# RHTO_04513 – Mitochondrial carrier protein in Rhodotorula toruloides

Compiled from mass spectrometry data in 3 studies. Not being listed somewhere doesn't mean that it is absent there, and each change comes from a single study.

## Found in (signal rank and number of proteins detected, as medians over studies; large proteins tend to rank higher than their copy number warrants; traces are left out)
- cultured cells: rank 820 of 2800 (3 studies, 660 to 840)

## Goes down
- 120 h stationary phase vs 48 h exponential phase [Rhodotorula toruloides cells grown on xylose in batch bioreactors]: 2.1x (n=3)
- 168 h late stationary phase vs 48 h exponential phase [Rhodotorula toruloides cells grown on xylose in batch bioreactors]: 2.4x (n=3)